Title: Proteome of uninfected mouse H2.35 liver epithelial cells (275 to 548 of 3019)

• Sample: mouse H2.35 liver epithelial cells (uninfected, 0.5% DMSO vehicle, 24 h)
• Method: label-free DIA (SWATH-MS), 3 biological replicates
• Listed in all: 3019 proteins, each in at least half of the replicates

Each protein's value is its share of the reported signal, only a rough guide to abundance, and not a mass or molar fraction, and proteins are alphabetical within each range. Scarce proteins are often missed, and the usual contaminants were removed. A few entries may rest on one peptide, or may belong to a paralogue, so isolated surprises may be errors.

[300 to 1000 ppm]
Aacs (Acetoacetyl-CoA synthetase) [Q9D2R0]; Abce1 (ATP-binding cassette sub-family E member 1) [P61222]; Abcf1 (ATP-binding cassette sub-family F member 1) [Q6P542]; Abcf2 (ATP-binding cassette sub-family F member 2) [Q99LE6]; Acadm (Medium-chain specific acyl-CoA dehydrogenase, mitochondrial) [P45952]; Acads (Short-chain specific acyl-CoA dehydrogenase, mitochondrial) [Q07417]; Acat1 (Acetyl-CoA acetyltransferase, mitochondrial) [Q8QZT1]; Adh5 (Alcohol dehydrogenase class-3) [P28474]; Ak3 (GTP:AMP phosphotransferase AK3, mitochondrial) [Q9WTP7]; Akr1a1 (Aldo-keto reductase family 1 member A1) [Q9JII6]; Alad (Delta-aminolevulinic acid dehydratase) [P10518]; Aldh18a1 (Delta-1-pyrroline-5-carboxylate synthase) [Q9Z110]; Anp32b (Acidic leucine-rich nuclear phosphoprotein 32 family member B) [Q9EST5]; Anxa1 (Annexin A1) [P10107]; Api5 (Apoptosis inhibitor 5) [O35841]; Arcn1 (Coatomer subunit delta) [Q5XJY5]; Arpc4 (Actin-related protein 2/3 complex subunit 4) [P59999]; Atad3a (ATPase family AAA domain-containing protein 3A) [Q925I1]; Atp2a2 (Sarcoplasmic/endoplasmic reticulum calcium ATPase 2) [O55143].
Atp5pb (ATP synthase peripheral stalk subunit b, mitochondrial) [Q9CQQ7]; Atp6v1a (V-type proton ATPase catalytic subunit A) [P50516]; Atp6v1b2 (V-type proton ATPase subunit B, brain isoform) [P62814]; Bcap31 (B-cell receptor-associated protein 31) [Q61335]; Btf3 (Transcription factor BTF3) [Q64152]; Cap1 (Adenylyl cyclase-associated protein 1) [P40124]; Capn2 (Calpain-2 catalytic subunit) [O08529]; Cbx5 (Chromobox protein homolog 5) [Q61686]; Cdc37 (Hsp90 co-chaperone Cdc37) [Q61081]; Cdk1 (Cyclin-dependent kinase 1) [P11440]; Cisd1 (CDGSH iron-sulfur domain-containing protein 1) [Q91WS0]; Cndp2 (Cytosolic non-specific dipeptidase) [Q9D1A2]; Copb1 (Coatomer subunit beta) [Q9JIF7]; Coro1b (Coronin-1B) [Q9WUM3]; Coro1c (Coronin-1C) [Q9WUM4]; Cox5a (Cytochrome c oxidase subunit 5A, mitochondrial) [P12787]; Cpd (Carboxypeptidase D) [O89001]; Crip2 (Cysteine-rich protein 2) [Q9DCT8]; Ddt (D-dopachrome decarboxylase) [O35215].
Ddx1 (ATP-dependent RNA helicase DDX1) [Q91VR5]; Ddx39b (Spliceosome RNA helicase Ddx39b) [Q9Z1N5]; Ddx3x (ATP-dependent RNA helicase DDX3X) [Q62167]; Ddx6 (Probable ATP-dependent RNA helicase DDX6) [P54823]; Dlst (Dihydrolipoyllysine-residue succinyltransferase component of 2-oxoglutarate dehydrogenase complex, mitochondrial) [Q9D2G2]; Dnaja1 (DnaJ homolog subfamily A member 1) [P63037]; Dnaja2 (DnaJ homolog subfamily A member 2) [Q9QYJ0]; Echs1 (Enoyl-CoA hydratase, mitochondrial) [Q8BH95]; Edf1 (Endothelial differentiation-related factor 1) [Q9JMG1]; Ehd2 (EH domain-containing protein 2) [Q8BH64]; Ehd4 (EH domain-containing protein 4) [Q9EQP2]; Eif3b (Eukaryotic translation initiation factor 3 subunit B) [Q8JZQ9]; Eif3d (Eukaryotic translation initiation factor 3 subunit D) [O70194]; Eif3e (Eukaryotic translation initiation factor 3 subunit E) [P60229]; Eif3h (Eukaryotic translation initiation factor 3 subunit H) [Q91WK2]; Eif3l (Eukaryotic translation initiation factor 3 subunit L) [Q8QZY1]; Eif4h (Eukaryotic translation initiation factor 4H) [Q9WUK2]; Fh (Fumarate hydratase, mitochondrial) [P97807]; Galk1 (Galactokinase) [Q9R0N0].
Gdi2 (Rab GDP dissociation inhibitor beta) [Q61598]; Gmps (GMP synthase [glutamine-hydrolyzing]) [Q3THK7]; Grpel1 (GrpE protein homolog 1, mitochondrial) [Q99LP6]; Gspt1 (Eukaryotic peptide chain release factor GTP-binding subunit ERF3A) [Q8R050]; Gsr (Glutathione reductase, mitochondrial) [P47791]; Hadh (Hydroxyacyl-coenzyme A dehydrogenase, mitochondrial) [Q61425]; Hadhb (Trifunctional enzyme subunit beta, mitochondrial) [Q99JY0]; Hnrnpa0 (Heterogeneous nuclear ribonucleoprotein A0) [Q9CX86]; Hsd17b12 (Very-long-chain 3-oxoacyl-CoA reductase) [O70503]; Iars1 (Isoleucine--tRNA ligase, cytoplasmic) [Q8BU30]; Idh1 (Isocitrate dehydrogenase [NADP] cytoplasmic) [O88844]; Krt20 (Keratin, type I cytoskeletal 20) [Q9D312]; Lamp1 (Lysosome-associated membrane glycoprotein 1) [P11438]; Lrpprc (Leucine-rich PPR motif-containing protein, mitochondrial) [Q6PB66]; Macroh2a1 (Core histone macro-H2A.1) [Q9QZQ8]; Mta2 (Metastasis-associated protein MTA2) [Q9R190]; Mtap (S-methyl-5'-thioadenosine phosphorylase) [Q9CQ65]; Mtarc2 (Mitochondrial amidoxime reducing component 2) [Q922Q1]; Nedd8 (Ubiquitin-like protein NEDD8) [P29595].
Nherf1 (Na(+)/H(+) exchange regulatory cofactor NHE-RF1) [P70441]; Nme1 (Nucleoside diphosphate kinase A) [P15532]; Nsdhl (Sterol-4-alpha-carboxylate 3-dehydrogenase, decarboxylating) [Q9R1J0]; Numa1 (Nuclear mitotic apparatus protein 1) [E9Q7G0]; Pak2 (Serine/threonine-protein kinase PAK 2) [Q8CIN4]; Pdap1 (28 kDa heat- and acid-stable phosphoprotein) [Q3UHX2]; Pdhb (Pyruvate dehydrogenase E1 component subunit beta, mitochondrial) [Q9D051]; Pitrm1 (Presequence protease, mitochondrial) [Q8K411]; Ppa1 (Inorganic pyrophosphatase) [Q9D819]; Ppib (Peptidyl-prolyl cis-trans isomerase B) [P24369]; Ppil1 (Peptidyl-prolyl cis-trans isomerase-like 1) [Q9D0W5]; Prkcsh (Glucosidase 2 subunit beta) [O08795]; Prpf8 (Pre-mRNA-processing-splicing factor 8) [Q99PV0]; Psma3 (Proteasome subunit alpha type-3) [O70435]; Psma5 (Proteasome subunit alpha type-5) [Q9Z2U1]; Psma7 (Proteasome subunit alpha type-7) [Q9Z2U0]; Psmb2 (Proteasome subunit beta type-2) [Q9R1P3]; Psmb7 (Proteasome subunit beta type-7) [P70195]; Psmd1 (26S proteasome non-ATPase regulatory subunit 1) [Q3TXS7].
Psmd14 (26S proteasome non-ATPase regulatory subunit 14) [O35593]; Psmd4 (26S proteasome non-ATPase regulatory subunit 4) [O35226]; Psmd5 (26S proteasome non-ATPase regulatory subunit 5) [Q8BJY1]; Psmd7 (26S proteasome non-ATPase regulatory subunit 7) [P26516]; Psmg2 (Proteasome assembly chaperone 2) [Q9EST4]; Pycr2 (Pyrroline-5-carboxylate reductase 2) [Q922Q4]; Pycr3 (Pyrroline-5-carboxylate reductase 3) [Q9DCC4]; Rad23b (UV excision repair protein RAD23 homolog B) [P54728]; Rbbp4 (Histone-binding protein RBBP4) [Q60972]; Rbm3 (RNA-binding protein 3) [O89086]; Rcc2 (Protein RCC2) [Q8BK67]; Rnps1 (RNA-binding protein with serine-rich domain 1) [Q99M28]; Rpl22l1 (Ribosomal protein eL22-like 1) [Q9D7S7]; Rpl34 (Large ribosomal subunit protein eL34) [Q9D1R9]; Rps2 (Small ribosomal subunit protein uS5) [P25444]; Rrm1 (Ribonucleoside-diphosphate reductase large subunit) [P07742]; Rsl1d1 (Ribosomal L1 domain-containing protein 1) [Q8BVY0]; Ruvbl1 (RuvB-like 1) [P60122]; S100a10 (Protein S100-A10) [P08207].
Sae1 (SUMO-activating enzyme subunit 1) [Q9R1T2]; Scp2 (Sterol carrier protein 2) [P32020]; Sdha (Succinate dehydrogenase [ubiquinone] flavoprotein subunit, mitochondrial) [Q8K2B3]; Sdhb (Succinate dehydrogenase [ubiquinone] iron-sulfur subunit, mitochondrial) [Q9CQA3]; Sf3a1 (Splicing factor 3A subunit 1) [Q8K4Z5]; Slc25a10 (Mitochondrial dicarboxylate carrier) [Q9QZD8]; Smarca5 (SWI/SNF-related matrix-associated actin-dependent regulator of chromatin subfamily A member 5) [Q91ZW3]; Smc2 (Structural maintenance of chromosomes protein 2) [Q8CG48]; Snrnp200 (U5 small nuclear ribonucleoprotein 200 kDa helicase) [Q6P4T2]; Snrpd1 (Small nuclear ribonucleoprotein Sm D1) [P62315]; Snrpd3 (Small nuclear ribonucleoprotein Sm D3) [P62320]; Srrm2 (Serine/arginine repetitive matrix protein 2) [Q8BTI8]; Sucla2 (Succinate--CoA ligase [ADP-forming] subunit beta, mitochondrial) [Q9Z2I9]; Suclg1 (Succinate--CoA ligase [ADP/GDP-forming] subunit alpha, mitochondrial) [Q9WUM5]; Top1 (DNA topoisomerase 1) [Q04750]; Trap1 (Heat shock protein 75 kDa, mitochondrial) [Q9CQN1]; Ttll12 (Tubulin--tyrosine ligase-like protein 12) [Q3UDE2]; Tubb6 (Tubulin beta-6 chain) [Q922F4]; Tufm (Elongation factor Tu, mitochondrial) [Q8BFR5].
Twf1 (Twinfilin-1) [Q91YR1]; Ube2n (Ubiquitin-conjugating enzyme E2 N) [P61089]; Umps (Uridine 5'-monophosphate synthase) [P13439]; Uqcrq (Cytochrome b-c1 complex subunit 8) [Q9CQ69]; Vapa (Vesicle-associated membrane protein-associated protein A) [Q9WV55]; Vps35 (Vacuolar protein sorting-associated protein 35) [Q9EQH3]; Wnk1 (Serine/threonine-protein kinase WNK1) [P83741]; Ywhah (14-3-3 protein eta) [P68510].

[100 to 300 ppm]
Acaa2 (3-ketoacyl-CoA thiolase, mitochondrial) [Q8BWT1]; Acsf2 (Medium-chain acyl-CoA ligase ACSF2, mitochondrial) [Q8VCW8]; Aldh3a1 (Aldehyde dehydrogenase, dimeric NADP-preferring) [P47739]; Aldh9a1 (4-trimethylaminobutyraldehyde dehydrogenase) [Q9JLJ2]; Aldoc (Fructose-bisphosphate aldolase C) [P05063]; Aprt (Adenine phosphoribosyltransferase) [P08030]; Arl6ip5 (PRA1 family protein 3) [Q8R5J9]; Asns (Asparagine synthetase [glutamine-hydrolyzing]) [Q61024]; Atp1b1 (Sodium/potassium-transporting ATPase subunit beta-1) [P14094]; Atp5me (ATP synthase F(0) complex subunit e, mitochondrial) [Q06185]; Atp5mg (ATP synthase F(0) complex subunit g, mitochondrial) [Q9CPQ8]; Atp6v0d1 (V-type proton ATPase subunit d 1) [P51863]; Basp1 (Brain acid soluble protein 1) [Q91XV3]; Baz1b (Tyrosine-protein kinase BAZ1B) [Q9Z277]; Capn1 (Calpain-1 catalytic subunit) [O35350]; Carhsp1 (Calcium-regulated heat stable protein 1) [Q9CR86]; Cct7 (T-complex protein 1 subunit eta) [P80313]; Cd2ap (CD2-associated protein) [Q9JLQ0]; Clic4 (Chloride intracellular channel protein 4) [Q9QYB1]; Copb2 (Coatomer subunit beta') [O55029].
Cpox (Oxygen-dependent coproporphyrinogen-III oxidase, mitochondrial) [P36552]; Csnk2a1 (Casein kinase II subunit alpha) [Q60737]; Ctnna1 (Catenin alpha-1) [P26231]; Ctps1 (CTP synthase 1) [P70698]; Cxadr (Coxsackievirus and adenovirus receptor homolog) [P97792]; Cyb5b (Cytochrome b5 type B) [Q9CQX2]; Dbnl (Drebrin-like protein) [Q62418]; Ddx23 (RNA helicase) [D3Z0M9]; Ddx39a (ATP-dependent RNA helicase DDX39A) [Q8VDW0]; Ddx42 (ATP-dependent RNA helicase DDX42) [Q810A7]; Dld (Dihydrolipoyl dehydrogenase, mitochondrial) [O08749]; Eif2a (Eukaryotic translation initiation factor 2A) [Q8BJW6]; Eif2s2 (Eukaryotic translation initiation factor 2 subunit 2) [Q99L45]; Eif3i (Eukaryotic translation initiation factor 3 subunit I) [Q9QZD9]; Eif5b (Eukaryotic translation initiation factor 5B) [Q05D44]; Etf1 (Eukaryotic peptide chain release factor subunit 1) [Q8BWY3]; F11r (Junctional adhesion molecule A) [O88792]; Fabp5 (Fatty acid-binding protein 5) [Q05816]; FAM120A (Constitutive coactivator of PPAR-gamma-like protein 1) [Q6A0A9]; Fkbp2 (Peptidyl-prolyl cis-trans isomerase FKBP2) [P45878].
G3bp2 (Ras GTPase-activating protein-binding protein 2) [P97379]; Gart (Trifunctional purine biosynthetic protein adenosine-3) [Q64737]; Gcn1 (Stalled ribosome sensor GCN1) [E9PVA8]; Get3 (ATPase GET3) [O54984]; Gfm1 (Elongation factor G, mitochondrial) [Q8K0D5]; Glo1 (Lactoylglutathione lyase) [Q9CPU0]; Gnl1 (Guanine nucleotide-binding protein-like 1) [P36916]; Gpd1l (Glycerol-3-phosphate dehydrogenase 1-like protein) [Q3ULJ0]; Hmgcs1 (Hydroxymethylglutaryl-CoA synthase, cytoplasmic) [Q8JZK9]; Hnrnpf (Heterogeneous nuclear ribonucleoprotein F) [Q9Z2X1]; Hnrnpm (Heterogeneous nuclear ribonucleoprotein M) [Q9D0E1]; Hnrnpul2 (Heterogeneous nuclear ribonucleoprotein U-like protein 2) [Q00PI9]; Hspa4l (Heat shock 70 kDa protein 4L) [P48722]; Igf2bp1 (Insulin-like growth factor 2 mRNA-binding protein 1) [O88477]; Ilf2 (Interleukin enhancer-binding factor 2) [Q9CXY6]; Ilk (Scaffold protein ILK) [O55222]; Itga3 (Integrin alpha-3) [Q62470]; Ivd (Isovaleryl-CoA dehydrogenase, mitochondrial) [Q9JHI5]; Jpt2 (Jupiter microtubule associated homolog 2) [Q6PGH2]; Kif5b (Kinesin-1 heavy chain) [Q61768].
Kpna2 (Importin subunit alpha-1) [P52293]; Lap3 (Cytosol aminopeptidase) [Q9CPY7]; Lars1 (Leucine--tRNA ligase, cytoplasmic) [Q8BMJ2]; Letm1 (Mitochondrial proton/calcium exchanger protein) [Q9Z2I0]; Lta4h (Leukotriene A-4 hydrolase) [P24527]; Maoa (Amine oxidase [flavin-containing] A) [Q64133]; Map4 (Microtubule-associated protein 4) [P27546]; Mapk1 (Mitogen-activated protein kinase 1) [P63085]; Marcks (Myristoylated alanine-rich C-kinase substrate) [P26645]; Mpst (3-mercaptopyruvate sulfurtransferase) [Q99J99]; Msh2 (DNA mismatch repair protein Msh2) [P43247]; Msh6 (DNA mismatch repair protein Msh6) [P54276]; Mthfd1 (C-1-tetrahydrofolate synthase, cytoplasmic) [Q922D8]; Mtrex (Exosome RNA helicase MTR4) [Q9CZU3]; Nans (N-acetylneuraminate-9-phosphate synthase) [Q99J77]; Ndufb11 (NADH dehydrogenase [ubiquinone] 1 beta subcomplex subunit 11, mitochondrial) [O09111]; Nnt (NAD(P) transhydrogenase, mitochondrial) [Q61941]; Nsf (Vesicle-fusing ATPase) [P46460]; Nup50 (Nuclear pore complex protein Nup50) [Q9JIH2]; Nutf2 (Nuclear transport factor 2) [P61971].
Ola1 (Obg-like ATPase 1) [Q9CZ30]; Pdcd6 (Programmed cell death protein 6) [P12815]; Pdha1 (Pyruvate dehydrogenase E1 component subunit alpha, somatic form, mitochondrial) [P35486]; Pfas (Phosphoribosylformylglycinamidine synthase) [Q5SUR0]; Pfkm (ATP-dependent 6-phosphofructokinase, muscle type) [P47857]; Pgp (Glycerol-3-phosphate phosphatase) [Q8CHP8]; Pin1 (Peptidyl-prolyl cis-trans isomerase NIMA-interacting 1) [Q9QUR7]; Plxnb2 (Plexin-B2) [B2RXS4]; Ppp1ca (Serine/threonine-protein phosphatase PP1-alpha catalytic subunit) [P62137]; Prep (Prolyl endopeptidase) [Q9QUR6]; Prkar1a (cAMP-dependent protein kinase type I-alpha regulatory subunit) [Q9DBC7]; Prpf6 (Pre-mRNA-processing factor 6) [Q91YR7]; Psat1 (Phosphoserine aminotransferase) [Q99K85]; Psma1 (Proteasome subunit alpha type-1) [Q9R1P4]; Psmb3 (Proteasome subunit beta type-3) [Q9R1P1]; Psmd3 (26S proteasome non-ATPase regulatory subunit 3) [P14685]; Pspc1 (Paraspeckle component 1) [Q8R326]; Rangap1 (Ran GTPase-activating protein 1) [P46061]; Rida (2-iminobutanoate/2-iminopropanoate deaminase) [P52760]; Rpl15 (Large ribosomal subunit protein eL15) [Q9CZM2].
Rps10 (Small ribosomal subunit protein eS10) [P63325]; Rps27a (Ubiquitin-ribosomal protein eS31 fusion protein) [P62983]; Rtn3 (Reticulon-3) [Q9ES97]; RTRAF (RNA transcription, translation and transport factor protein) [Q9CQE8]; Ruvbl2 (RuvB-like 2) [Q9WTM5]; Scarb2 (Lysosome membrane protein 2) [O35114]; Scpep1 (Retinoid-inducible serine carboxypeptidase) [Q920A5]; Sf3a3 (Splicing factor 3A subunit 3) [Q9D554]; Sh3bgrl (Adapter Sh3bgrl) [Q9JJU8]; Smc1a (Structural maintenance of chromosomes protein 1A) [Q9CU62]; Smc3 (Structural maintenance of chromosomes protein 3) [Q9CW03]; Snap47 (Synaptosomal-associated protein 47) [Q8R570]; Snrpa1 (U2 small nuclear ribonucleoprotein A') [P57784]; Snrpf (Small nuclear ribonucleoprotein F) [P62307]; Snx2 (Sorting nexin-2) [Q9CWK8]; Snx5 (Sorting nexin-5) [Q9D8U8]; Srm (Spermidine synthase) [Q64674]; Srsf6 (Serine/arginine-rich splicing factor 6) [Q3TWW8]; Sub1 (Activated RNA polymerase II transcriptional coactivator p15) [P11031]; Tfrc (Transferrin receptor protein 1) [Q62351].
Timm50 (Mitochondrial import inner membrane translocase subunit TIM50) [Q9D880]; Tnks1bp1 (182 kDa tankyrase-1-binding protein) [P58871]; Tomm70 (Mitochondrial import receptor subunit TOM70) [Q9CZW5]; Top2a (DNA topoisomerase 2-alpha) [Q01320]; Tpp1 (Tripeptidyl-peptidase 1) [O89023]; Uhrf1 (E3 ubiquitin-protein ligase UHRF1) [Q8VDF2]; Upf1 (Regulator of nonsense transcripts 1) [Q9EPU0]; Uqcrfs1 (Cytochrome b-c1 complex subunit Rieske, mitochondrial) [Q9CR68]; Uso1 (General vesicular transport factor p115) [Q9Z1Z0]; Vars1 (Valine--tRNA ligase) [Q9Z1Q9]; Wbp2 (WW domain-binding protein 2) [P97765]; Xrn2 (5'-3' exoribonuclease 2) [Q9DBR1]; Zc2hc1a (Zinc finger C2HC domain-containing protein 1A) [Q8BJH1].